## Endoplasmic reticulum transmembrane protein (LOC100779979), Glycine max

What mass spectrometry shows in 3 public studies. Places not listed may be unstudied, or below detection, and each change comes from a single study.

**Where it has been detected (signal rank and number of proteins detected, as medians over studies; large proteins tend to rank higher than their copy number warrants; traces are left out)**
root [rank 2000 of 5500 (1 study)]
alternative protein food [rank 1900 of 4300 (1 study)]
leaf [rank 3000 of 7200 (1 study)]